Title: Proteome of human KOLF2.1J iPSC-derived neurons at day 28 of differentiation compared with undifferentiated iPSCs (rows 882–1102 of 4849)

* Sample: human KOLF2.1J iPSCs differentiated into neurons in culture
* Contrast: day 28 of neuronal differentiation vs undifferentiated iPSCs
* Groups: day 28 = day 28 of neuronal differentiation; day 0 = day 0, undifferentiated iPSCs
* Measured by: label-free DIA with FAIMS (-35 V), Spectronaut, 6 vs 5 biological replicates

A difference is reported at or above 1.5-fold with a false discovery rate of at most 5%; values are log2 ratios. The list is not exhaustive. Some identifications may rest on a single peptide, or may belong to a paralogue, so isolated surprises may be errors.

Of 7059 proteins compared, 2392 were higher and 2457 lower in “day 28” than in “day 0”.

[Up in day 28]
DLGAP3: +4.1; NOVA1: +4.1; SYN3: +4.1; ACYP2: +4.0; MAN2B2: +4.0; ALDH1L2: +4.0; SYT3: +4.0; CORO1A: +4.0.
ISG20L2: +4.0; NOTCH2: +4.0; HCN4: +4.0; AMPH: +4.0; AFAP1: +4.0; HIP1R: +3.9; LRRC4B: +3.9; SIRPA/SIRPB1: +3.9.
GAREM2: +3.9; IFT140: +3.9; ABHD11: +3.9; THBS3: +3.9; ALDH1A1: +3.9; TMEM143: +3.9; DIP2C: +3.9; TMEM198: +3.9.
SDF4: +3.9; DDAH1: +3.9; INTS10: +3.9; C2CD2L: +3.9; RAB9B: +3.9; PRPH: +3.9; VPS37D: +3.9; TBC1D24: +3.9.
BASP1: +3.9; SERPINB9: +3.8; SYN2: +3.8; LRRC28: +3.8; MPPED2: +3.8; TRIM3: +3.8; MAPK8IP2: +3.8; SCRN1: +3.8.
LRFN3: +3.8; RAB3C: +3.8; ZC2HC1A: +3.8; AIF1L: +3.8; GEM/RRAD/REM2: +3.8; VAMP2: +3.8; OLFM1: +3.8; PAFAH1B3: +3.8.
PCBP4: +3.8; AP3B2: +3.8; HID1: +3.8; HECTD4: +3.7; CEND1: +3.7; CLSTN1: +3.7; PGAP1: +3.7; WDR37: +3.7.
RBP1: +3.7; NACAD: +3.7; PRKAR2B: +3.7; CORO2B: +3.7; TEX2: +3.7; VAT1L: +3.7; CACNA2D1: +3.7; ALDH5A1: +3.7.
PRKACA: +3.7; TMEM9B: +3.6; CRIP2: +3.6; UBE2C: +3.6; DYNC1I1: +3.6; MAST1: +3.6; MAP1LC3B2/MAP1LC3B: +3.6; AGAP1: +3.6.
ATP1B1: +3.6; TSPAN18: +3.6; NNT: +3.6; INHBE: +3.6; OBSL1: +3.6; GPR50: +3.6; RAB6B: +3.6; CELSR3: +3.6.
PIK3R1: +3.6; MBLAC2: +3.6; MACROD1: +3.6; ACAP3: +3.6; EFNB2: +3.6; PTP4A1: +3.6; GNB5: +3.6; CADM1: +3.6.
TMEM65: +3.6; TPD52L2: +3.6; SDK2: +3.6; EPHB2: +3.6; DLL3: +3.6; NIPSNAP3B: +3.6; HP1BP3: +3.5; ATP6V0A1: +3.5.
WASF1: +3.5; LGI2: +3.5; TRIM66: +3.5; FAM171A2: +3.5; MAPRE2: +3.5; FBXL16: +3.5; SNCA: +3.5; FAM241B: +3.5.
ARHGAP33: +3.5; SNTB1: +3.5; SV2A: +3.5; CPEB4: +3.5; PLCB1: +3.5; TRIO: +3.5.

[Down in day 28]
SIRT1: -2.7; FASTKD3: -2.7; NOP14: -2.7; CEBPZ: -2.7; NT5DC1: -2.7; EIF2AK4: -2.7; DDX47: -2.7; RPLP1: -2.7; CDC123: -2.7; DDX55: -2.7; MORF4L1: -2.7; ETNK1: -2.7; RCL1: -2.7; RECQL5: -2.7; RPF1: -2.7; ESRP2: -2.7; BPTF: -2.7; NACC1: -2.7; PHF3: -2.7; RFC2: -2.7; GNPNAT1: -2.7; BRD8: -2.7; RNF213: -2.7; ATG4C: -2.7; CDH3: -2.7; EMG1: -2.7; IDE: -2.7; GATAD2A: -2.7; PWP2: -2.7; RBBP4: -2.7.
GGCX: -2.7; MAPK14: -2.7; RAD21: -2.7; IRF3: -2.6; GULP1: -2.6; SMARCD2: -2.6; SBNO1: -2.6; BMS1: -2.6; DNMT1: -2.6; HAUS5: -2.6; TRABD: -2.6; GGA2: -2.6; RRM1: -2.6; FREM2: -2.6; RFC4: -2.6; WDR74: -2.6; WRAP53: -2.6; DRAXIN: -2.6; IWS1: -2.6; ZBTB33: -2.6; TTF1: -2.6; RBM34: -2.6; AATF: -2.6; DSG2: -2.6; NELFCD: -2.6; POGLUT3: -2.6; CLNS1A: -2.6; GMEB2: -2.6; FAM193B: -2.6; DDX31: -2.6.
MSH6: -2.6; CHRNB2: -2.6; TAGLN: -2.6; ARFIP1: -2.6; HSD11B2: -2.6; DDX27: -2.6; TAF6: -2.6; NOP2: -2.6; ZNF195: -2.5; GTF2E2: -2.5; MYBBP1A: -2.5; DNAAF5: -2.5; RBM27: -2.5; PABPN1: -2.5; IPO8: -2.5; WDR36: -2.5; ANP32E: -2.5; PDLIM1: -2.5; ATF7IP: -2.5; CKAP2: -2.5; FUBP3: -2.5; TFB2M: -2.5; CAD: -2.5; MTPAP: -2.5; MED4: -2.5; GTF2E1: -2.5; GIGYF1: -2.5; DDX50: -2.5; EHD4: -2.5; AAAS: -2.5.
RPL17: -2.5; WDR12: -2.5; CD2AP: -2.5; PPIF: -2.5; ORC2: -2.5; TYMS: -2.5; ZIC2: -2.5; RAVER1: -2.5; HEATR1: -2.5; FBLIM1: -2.5; BRAT1: -2.5; FLT1: -2.5; ANKZF1: -2.5; EIF3K: -2.5; HSPBP1: -2.5; ROR1: -2.4; DDX10: -2.4; KCTD9: -2.4; DPH2: -2.4; MGST1: -2.4; PAICS: -2.4.